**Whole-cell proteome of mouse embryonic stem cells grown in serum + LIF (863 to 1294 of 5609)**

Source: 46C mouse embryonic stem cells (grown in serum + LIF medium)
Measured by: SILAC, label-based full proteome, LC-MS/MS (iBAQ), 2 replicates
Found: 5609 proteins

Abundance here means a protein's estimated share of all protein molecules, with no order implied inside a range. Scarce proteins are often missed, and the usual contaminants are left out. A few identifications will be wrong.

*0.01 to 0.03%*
Abcf1 ATP-binding cassette sub-family F member 1
Acaa1a/Acaa1b 3-ketoacyl-CoA thiolase A, peroxisomal
Acp6 Lysophosphatidic acid phosphatase type 6
Acsl3 Fatty acid CoA ligase Acsl3
Acyp1 Acylphosphatase-1
Adrm1 Proteasomal ubiquitin receptor ADRM1
Aifm1 Apoptosis-inducing factor 1, mitochondrial
Ak4 Adenylate kinase 4, mitochondrial
Akr1a1 Aldo-keto reductase family 1 member A1
Amt Aminomethyltransferase, mitochondrial
Anxa2 Annexin A2
Ap2b1 AP-2 complex subunit beta
Apobec3 DNA dC->dU-editing enzyme APOBEC-3
Apoe Apolipoprotein E
Arcn1 Coatomer subunit delta
Arf5 ADP-ribosylation factor 5
Arf6 ADP-ribosylation factor 6
Arl2 ADP-ribosylation factor-like protein 2
Armc10 Armadillo repeat-containing protein 10
Arpc3 Actin-related protein 2/3 complex subunit 3
Asf1b Histone chaperone ASF1B
Ash2l Set1/Ash2 histone methyltransferase complex subunit ASH2
Atp5mf ATP synthase F(0) complex subunit f, mitochondrial
Atp6v1c1 V-type proton ATPase subunit C 1
Bckdha 2-oxoisovalerate dehydrogenase subunit alpha, mitochondrial
Bckdhb 2-oxoisovalerate dehydrogenase subunit beta, mitochondrial
Bysl Bystin
Cad Multifunctional protein CAD
Cdc73 Parafibromin
Cdk7 Cyclin-dependent kinase 7
Cdkn2aipnl CDKN2AIP N-terminal-like protein
Cdv3 Protein CDV3
Celf1 CUGBP Elav-like family member 1
Cggbp1 CGG triplet repeat-binding protein 1
Chchd3 MICOS complex subunit Mic19
Chd4 Chromodomain-helicase-DNA-binding protein 4
Cherp Calcium homeostasis endoplasmic reticulum protein
Chmp1a Charged multivesicular body protein 1a
Clic1 Chloride intracellular channel protein 1
Clpp ATP-dependent Clp protease proteolytic subunit, mitochondrial
Copb2 Coatomer subunit beta'
Cops4 COP9 signalosome complex subunit 4
Cops6 COP9 signalosome complex subunit 6
Cops7a COP9 signalosome complex subunit 7a
Cops8 COP9 signalosome complex subunit 8
Coro1b Coronin-1B
Coro1c Coronin-1C
Cpne1 Copine-1
Cpne3 Copine-3
Cpsf6 Cleavage and polyadenylation specificity factor subunit 6
Creld2 Protein disulfide isomerase Creld2
Csrp2 Cysteine and glycine-rich protein 2
Cstb Cystatin-B
Cstf1 Cleavage stimulation factor subunit 1
Cstf2 Cleavage stimulation factor subunit 2
Ctps1 CTP synthase 1
Ctsd Cathepsin D
Cul4b Cullin-4B
Cul5 Cullin-5
Cwc15 Spliceosome-associated protein CWC15 homolog
Dazap1 DAZ-associated protein 1
Dazl Deleted in azoospermia-like
Dcps m7GpppX diphosphatase
Dctn2 Dynactin subunit 2
Ddah2 Putative hydrolase DDAH2
Ddx19a ATP-dependent RNA helicase DDX19A
Ddx42 ATP-dependent RNA helicase DDX42
Ddx47 Probable ATP-dependent RNA helicase DDX47
Ddx6 Probable ATP-dependent RNA helicase DDX6
Denr Density-regulated protein
Dis3 Exosome complex exonuclease RRP44
Dkc1 H/ACA ribonucleoprotein complex subunit DKC1
Dld Dihydrolipoyl dehydrogenase, mitochondrial
Dlst Dihydrolipoyllysine-residue succinyltransferase component of 2-oxoglutarate dehydrogenase complex, mitochondrial
Dnaaf3 Dynein axonemal assembly factor 3
Dnajb6 DnaJ homolog subfamily B member 6
Dnajc9 DnaJ homolog subfamily C member 9
Dnmt1 DNA (cytosine-5)-methyltransferase 1
Dnpep Aspartyl aminopeptidase
Dpf2 Zinc finger protein ubi-d4
Dpm3 Dolichol-phosphate mannosyltransferase subunit 3
Dpp3 Dipeptidyl peptidase 3
Dync1h1 Cytoplasmic dynein 1 heavy chain 1
Dync1li1 Cytoplasmic dynein 1 light intermediate chain 1
Dynll1 Dynein light chain 1, cytoplasmic
Echs1 Enoyl-CoA hydratase, mitochondrial
Eef1e1 Eukaryotic translation elongation factor 1 epsilon-1
Eif4b Eukaryotic translation initiation factor 4B
Emg1 Ribosomal RNA small subunit methyltransferase NEP1
Eml4 Echinoderm microtubule-associated protein-like 4
Erlin2 Erlin-2
Esco2 N-acetyltransferase ESCO2
Esrrb Steroid hormone receptor ERR2
Exosc8 Exosome complex component RRP43
Fis1 Mitochondrial fission 1 protein
Fkbp2 Peptidyl-prolyl cis-trans isomerase FKBP2
Fkbp5 Peptidyl-prolyl cis-trans isomerase FKBP5
Flna Filamin-A
Folr1 Folate receptor alpha
G3bp2 Ras GTPase-activating protein-binding protein 2
Gabarapl2 Gamma-aminobutyric acid receptor-associated protein-like 2
Ganab Neutral alpha-glucosidase AB
Gcsh Glycine cleavage system H protein, mitochondrial
Gdi1 Rab GDP dissociation inhibitor alpha
Gfm1 Elongation factor G, mitochondrial
Glipr2 Golgi-associated plant pathogenesis-related protein 1
Gmps GMP synthase [glutamine-hydrolyzing]
Gnb1 Guanine nucleotide-binding protein G(I)/G(S)/G(T) subunit beta-1
Gnl3 Guanine nucleotide-binding protein-like 3
Golt1b Vesicle transport protein GOT1B
Gps1 COP9 signalosome complex subunit 1
Gpx4 Phospholipid hydroperoxide glutathione peroxidase GPX4
Gstm1 Glutathione S-transferase Mu 1
Gstm2 Glutathione S-transferase Mu 2
Hdac1 Histone deacetylase 1
Hdlbp Vigilin
Hmox1 Heme oxygenase 1
Hnrnpul2 Heterogeneous nuclear ribonucleoprotein U-like protein 2
Igf2bp3 Insulin-like growth factor 2 mRNA-binding protein 3
Ik Protein Red
Ipo7 Importin-7
Iqgap1 Ras GTPase-activating-like protein IQGAP1
Ist1 IST1 homolog
Itpa Inosine triphosphate pyrophosphatase
Kif11 Kinesin-like protein KIF11
Kif2a Kinesin-like protein KIF2A
Kif5b Kinesin-1 heavy chain
Lactb2 Endoribonuclease LACTB2
Larp4 La-related protein 4
Lasp1 LIM and SH3 domain protein 1
Lgals1 Galectin-1
Lig1 DNA ligase 1
Limk2 LIM domain kinase 2
Lin7c Protein lin-7 homolog C
Lire1 LINE-1 retrotransposable element ORF1 protein
Lman2 Vesicular integral-membrane protein VIP36
Lmna Prelamin-A/C
Lonp1 Lon protease homolog, mitochondrial
Lrpprc Leucine-rich PPR motif-containing protein, mitochondrial
Lta4h Leukotriene A-4 hydrolase
Luc7l2 Putative RNA-binding protein Luc7-like 2
Lypla1 Acyl-protein thioesterase 1
Mad2l1 Mitotic spindle assembly checkpoint protein MAD2A
Mapk3 Mitogen-activated protein kinase 3
Metap1 Methionine aminopeptidase 1
Mnat1 CDK-activating kinase assembly factor MAT1
Morf4l2 Mortality factor 4-like protein 2
Mrpl41 Large ribosomal subunit protein mL41
Mrps23 Small ribosomal subunit protein mS23
Mrps28 Small ribosomal subunit protein bS1m
Mrps6 Small ribosomal subunit protein bS6m
Mt2 Metallothionein-2
Mta2 Metastasis-associated protein MTA2
Mtdh Protein LYRIC
Mthfd1l Monofunctional C1-tetrahydrofolate synthase, mitochondrial
Mthfd2 Bifunctional methylenetetrahydrofolate dehydrogenase/cyclohydrolase, mitochondrial
Mtrex Exosome RNA helicase MTR4
Myg1 MYG1 exonuclease
Naa15 N-alpha-acetyltransferase 15, NatA auxiliary subunit
Nat10 RNA cytidine acetyltransferase
Ncbp2 Nuclear cap-binding protein subunit 2
Ndufs1 NADH-ubiquinone oxidoreductase 75 kDa subunit, mitochondrial
Ndufs5 NADH dehydrogenase [ubiquinone] iron-sulfur protein 5
Ndufv1 NADH dehydrogenase [ubiquinone] flavoprotein 1, mitochondrial
Nfyc Nuclear transcription factor Y subunit gamma
Ngdn Neuroguidin
Nherf1 Na(+)/H(+) exchange regulatory cofactor NHE-RF1
Nifk MKI67 FHA domain-interacting nucleolar phosphoprotein
Nipsnap1 Protein NipSnap homolog 1
Nmd3 60S ribosomal export protein NMD3
Nmt1 Glycylpeptide N-tetradecanoyltransferase 1
Nol11 Nucleolar protein 11
Nolc1 Nucleolar and coiled-body phosphoprotein 1
Npc2 NPC intracellular cholesterol transporter 2
Nsa2 Ribosome biogenesis protein NSA2 homolog
Nubp1 Cytosolic Fe-S cluster assembly factor NUBP1
Nufip2 FMR1-interacting protein NUFIP2
Nup58 Nucleoporin p58/p45
Nup85 Nuclear pore complex protein Nup85
Nvl Nuclear valosin-containing protein-like
Nxf1 Nuclear RNA export factor 1
Oat Ornithine aminotransferase, mitochondrial
Pafah1b1 Platelet-activating factor acetylhydrolase IB subunit beta
Pak2 Serine/threonine-protein kinase PAK 2
Pdcd11 Protein RRP5 homolog
Pdcd6ip Programmed cell death 6-interacting protein
Pdcl3 Phosducin-like protein 3
Pecr Peroxisomal trans-2-enoyl-CoA reductase
Pfkp ATP-dependent 6-phosphofructokinase, platelet type
Pgam5 Serine/threonine-protein phosphatase PGAM5, mitochondrial
Pgm2 Phosphopentomutase
Pgrmc1 Membrane-associated progesterone receptor component 1
Phf5a PHD finger-like domain-containing protein 5A
Phpt1 14 kDa phosphohistidine phosphatase
Pin1 Peptidyl-prolyl cis-trans isomerase NIMA-interacting 1
Pitpnb Phosphatidylinositol transfer protein beta isoform
Plaa Phospholipase A-2-activating protein
Plekhf1 Pleckstrin homology domain-containing family F member 1
Plrg1 Pleiotropic regulator 1
Pmvk Phosphomevalonate kinase
Pnn Pinin
Pno1 RNA-binding protein PNO1
Poldip3 Polymerase delta-interacting protein 3
Polr1d DNA-directed RNA polymerases I and III subunit RPAC2
Polr2c DNA-directed RNA polymerase II subunit RPB3
Polr2d DNA-directed RNA polymerase II subunit RPB4
Polr2i DNA-directed RNA polymerase II subunit RPB9
Ppan Suppressor of SWI4 1 homolog
Ppm1g Protein phosphatase 1G
Ppp1ca Serine/threonine-protein phosphatase PP1-alpha catalytic subunit
Ppp1cb Serine/threonine-protein phosphatase PP1-beta catalytic subunit
Praf2 PRA1 family protein 2
Prdx3 Thioredoxin-dependent peroxide reductase, mitochondrial
Prdx5 Peroxiredoxin-5, mitochondrial
Prep Prolyl endopeptidase
Prkar1a cAMP-dependent protein kinase type I-alpha regulatory subunit
Prmt5 Protein arginine N-methyltransferase 5
Prpf3 U4/U6 small nuclear ribonucleoprotein Prp3
Prpf38a Pre-mRNA-splicing factor 38A
Prpf4 U4/U6 small nuclear ribonucleoprotein Prp4
Prpf40a Pre-mRNA-processing factor 40 homolog A
Prpf8 Pre-mRNA-processing-splicing factor 8
Psap Prosaposin
Psmb4 Proteasome subunit beta type-4
Psmf1 Proteasome inhibitor PI31 subunit
Psmg3 Proteasome assembly chaperone 3
Psph Phosphoserine phosphatase
Pum3 Pumilio homolog 3
Pym1 Partner of Y14 and mago
Qars1 Glutamine--tRNA ligase
Rab23 Ras-related protein Rab-23
Rad23a UV excision repair protein RAD23 homolog A
Rbm17 Splicing factor 45
Rbm25 RNA-binding protein 25
Rbpj Recombining binding protein suppressor of hairless
Rbpms RNA-binding protein with multiple splicing
Rcl1 RNA 3'-terminal phosphate cyclase-like protein
Rdx Radixin
Rfc3 Replication factor C subunit 3
Rfc5 Replication factor C subunit 5
Rnf2 E3 ubiquitin-protein ligase RING2
Rnmt mRNA cap guanine-N(7) methyltransferase
Rplp1 Large ribosomal subunit protein P1
Rrm1 Ribonucleoside-diphosphate reductase large subunit
Rrp1b Ribosomal RNA processing protein 1 homolog B
RTRAF RNA transcription, translation and transport factor protein
Safb Scaffold attachment factor B1
Sap18 Histone deacetylase complex subunit SAP18
Sar1b Small COPII coat GTPase SAR1B
Saraf Store-operated calcium entry-associated regulatory factor
Sdha Succinate dehydrogenase [ubiquinone] flavoprotein subunit, mitochondrial
Sdhb Succinate dehydrogenase [ubiquinone] iron-sulfur subunit, mitochondrial
Sec11a Signal peptidase complex catalytic subunit SEC11A
Septin2 Septin-2
Septin7 Septin-7
Sf1 Splicing factor 1
Sf3a1 Splicing factor 3A subunit 1
Sf3b1 Splicing factor 3B subunit 1
Sf3b6 Splicing factor 3B subunit 6
Sh3bgrl3 SH3 domain-binding glutamic acid-rich-like protein 3
Shq1 Protein SHQ1 homolog
Skic8 Superkiller complex protein 8
Slc25a13 Electrogenic aspartate/glutamate antiporter SLC25A13, mitochondrial
Slx9 Ribosome biogenesis protein SLX9 homolog
Smarca4 SWI/SNF-related matrix-associated actin-dependent regulator of chromatin subfamily A member 4
Smarcc1 SWI/SNF complex subunit SMARCC1
Smarcd1 SWI/SNF-related matrix-associated actin-dependent regulator of chromatin subfamily D member 1
Smc1a Structural maintenance of chromosomes protein 1A
Smc4 Structural maintenance of chromosomes protein 4
Smndc1 Survival of motor neuron-related-splicing factor 30
Sms Spermine synthase
Snrnp200 U5 small nuclear ribonucleoprotein 200 kDa helicase
Snrpb2 U2 small nuclear ribonucleoprotein B''
Sod2 Superoxide dismutase [Mn], mitochondrial
Spag7 Sperm-associated antigen 7
Spcs1 Signal peptidase complex subunit 1
Spcs3 Signal peptidase complex subunit 3
Sptbn1 Spectrin beta chain, non-erythrocytic 1
Srp68 Signal recognition particle subunit SRP68
Srprb Signal recognition particle receptor subunit beta
Ssbp1 Single-stranded DNA-binding protein, mitochondrial
Ssr1 Translocon-associated protein subunit alpha
Ssr4 Translocon-associated protein subunit delta
Sucla2 Succinate--CoA ligase [ADP-forming] subunit beta, mitochondrial
Suclg1 Succinate--CoA ligase [ADP/GDP-forming] subunit alpha, mitochondrial
Suclg2 Succinate--CoA ligase [GDP-forming] subunit beta, mitochondrial
Supt5h Transcription elongation factor SPT5
Syf2 Pre-mRNA-splicing factor SYF2
Tagln Transgelin
Tcerg1 Transcription elongation regulator 1
Thumpd1 THUMP domain-containing protein 1
Tial1 Nucleolysin TIAR
Tjp2 Tight junction protein 2
Tmed10 Transmembrane emp24 domain-containing protein 10
Tmpo Lamina-associated polypeptide 2, isoforms alpha/zeta
Tomm70 Mitochondrial import receptor subunit TOM70
Tpx2 Targeting protein for Xklp2
Trmt112 Multifunctional methyltransferase subunit TRM112-like protein
Tuba1b Tubulin alpha-1B chain
Tubb2b Tubulin beta-2B chain
Tubb6 Tubulin beta-6 chain
Twf1 Twinfilin-1
Txlna Alpha-taxilin
Txndc12 Thioredoxin domain-containing protein 12
Txnl1 Thioredoxin-like protein 1
Tyms Thymidylate synthase
U2surp U2 snRNP-associated SURP motif-containing protein
Ube2s Ubiquitin-conjugating enzyme E2 S
Ube2z Ubiquitin-conjugating enzyme E2 Z
Ubl5 Ubiquitin-like protein 5
Ubqln4 Ubiquilin-4
Ubtf Nucleolar transcription factor 1
Uqcrfs1 Cytochrome b-c1 complex subunit Rieske, mitochondrial
Uqcrh Cytochrome b-c1 complex subunit 6, mitochondrial
Uso1 General vesicular transport factor p115
Usp14 Ubiquitin carboxyl-terminal hydrolase 14
Usp7 Ubiquitin carboxyl-terminal hydrolase 7
Utp14a U3 small nucleolar RNA-associated protein 14 homolog A
Utp3 Something about silencing protein 10
Vamp3 Vesicle-associated membrane protein 3
Vps26a Vacuolar protein sorting-associated protein 26A
Vps35 Vacuolar protein sorting-associated protein 35
Vta1 Vacuolar protein sorting-associated protein VTA1 homolog
Wdr1 WD repeat-containing protein 1
Wdr82 WD repeat-containing protein 82
Xpnpep1 Xaa-Pro aminopeptidase 1
Xpo1 Exportin-1
Xrcc6 X-ray repair cross-complementing protein 6
Ykt6 Synaptobrevin homolog YKT6
Znf622 Cytoplasmic 60S subunit biogenesis factor ZNF622
Znrd2 Protein ZNRD2

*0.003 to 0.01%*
Acot13 Acyl-coenzyme A thioesterase 13
Akt1 RAC-alpha serine/threonine-protein kinase
Anln Anillin
Anxa5 Annexin A5
Ap2a2 AP-2 complex subunit alpha-2
Asl Argininosuccinate lyase
Atad3a ATPase family AAA domain-containing protein 3A
Atp1a3 Sodium/potassium-transporting ATPase subunit alpha-3
Bcas2 Pre-mRNA-splicing factor SPF27
Bcat2 Branched-chain-amino-acid aminotransferase, mitochondrial
Bccip BRCA2 and CDKN1A-interacting protein
Bnip1 Vesicle transport protein SEC20
Brix1 Ribosome biogenesis protein BRX1 homolog
Cat Catalase
Ccnb1 G2/mitotic-specific cyclin-B1
Cdc16 Cell division cycle protein 16 homolog
Cdc34 Ubiquitin-conjugating enzyme E2 R1
Cdca8 Borealin
Cdk9 Cyclin-dependent kinase 9
Chmp3 Charged multivesicular body protein 3
Chmp4b Charged multivesicular body protein 4b
Chordc1 Cysteine and histidine-rich domain-containing protein 1
Cmss1 Protein CMSS1
Copa Coatomer subunit alpha
Cope Coatomer subunit epsilon
Ctnnb1 Catenin beta-1
Ctnnbl1 Beta-catenin-like protein 1
Ddx27 Probable ATP-dependent RNA helicase DDX27
Dera Deoxyribose-phosphate aldolase
Dimt1 Dimethyladenosine transferase
Dnttip2 Deoxynucleotidyltransferase terminal-interacting protein 2
Eefsec Selenocysteine-specific elongation factor
Eif4g2 Eukaryotic translation initiation factor 4 gamma 2
Exosc9 Exosome complex component RRP45
Faf1 FAS-associated factor 1
Fxr2 RNA-binding protein FXR2
G6pdx Glucose-6-phosphate 1-dehydrogenase X
Gabpa GA-binding protein alpha chain
Gfpt2 Glutamine--fructose-6-phosphate aminotransferase [isomerizing] 2
Gldc Glycine dehydrogenase (decarboxylating), mitochondrial
Gm2a Ganglioside GM2 activator
Gnl3l Guanine nucleotide-binding protein-like 3-like protein
Grcc10 Protein C10
Gtf2a1 Transcription initiation factor IIA subunit 1
Gtf2b Transcription initiation factor IIB
H1-0 Histone H1.0
Hadha Trifunctional enzyme subunit alpha, mitochondrial
Hspa14 Heat shock 70 kDa protein 14
Ide Insulin-degrading enzyme
Kif2c Kinesin-like protein KIF2C
Kifc1 Kinesin-like protein KIFC1
Kpna3 Importin subunit alpha-4
Lsm14a Protein LSM14 homolog A
Luc7l Putative RNA-binding protein Luc7-like 1
Mov10 Putative helicase MOV-10
Msto1 Protein misato homolog 1
Ndufa2 NADH dehydrogenase [ubiquinone] 1 alpha subcomplex subunit 2
Ndufb7 NADH dehydrogenase [ubiquinone] 1 beta subcomplex subunit 7
Nle1 Notchless protein homolog 1
Nol9 Polynucleotide 5'-hydroxyl-kinase NOL9
Numa1 Nuclear mitotic apparatus protein 1
Ogt UDP-N-acetylglucosamine--peptide N-acetylglucosaminyltransferase 110 kDa subunit
Oxsr1 Serine/threonine-protein kinase OSR1
Pes1 Pescadillo homolog
Pgls 6-phosphogluconolactonase
Plpbp Pyridoxal phosphate homeostasis protein
Poldip2 Polymerase delta-interacting protein 2
Ppil4 Peptidyl-prolyl cis-trans isomerase-like 4
Psme3ip1 PSME3-interacting protein
Psrc1 Proline/serine-rich coiled-coil protein 1
Q9D937 Uncharacterized protein C11orf98 homolog
Qrich1 Transcriptional regulator QRICH1
Rab8a Ras-related protein Rab-8A
Rab9a Ras-related protein Rab-9A
Rcn1 Reticulocalbin-1
Rps6ka1 Ribosomal protein S6 kinase alpha-1
Rras2 Ras-related protein R-Ras2
Rwdd4 RWD domain-containing protein 4
Sart1 U4/U6.U5 tri-snRNP-associated protein 1
Serpinb6 Serpin B6
Slc25a20 Mitochondrial carnitine/acylcarnitine carrier protein
Smc3 Structural maintenance of chromosomes protein 3
Snx17 Sorting nexin-17
Spc25 Kinetochore protein Spc25
Srsf10 Serine/arginine-rich splicing factor 10
Stoml2 Stomatin-like protein 2, mitochondrial
Stub1 E3 ubiquitin-protein ligase CHIP
Supt4h1b/Supt4h1a Transcription elongation factor SPT4-B
Tmx1 Thioredoxin-related transmembrane protein 1
Tomm34 Mitochondrial import receptor subunit TOM34
Tpd52 Tumor protein D52
Tpp2 Tripeptidyl-peptidase 2
Tsfm Elongation factor Ts, mitochondrial
Txndc5 Thioredoxin domain-containing protein 5
Txnrd1 Thioredoxin reductase 1, cytoplasmic
Ubl7 Ubiquitin-like protein 7
Upf1 Regulator of nonsense transcripts 1
Utp11 Probable U3 small nucleolar RNA-associated protein 11
Utp18 U3 small nucleolar RNA-associated protein 18 homolog
Wbp2 WW domain-binding protein 2
Wdr3 WD repeat-containing protein 3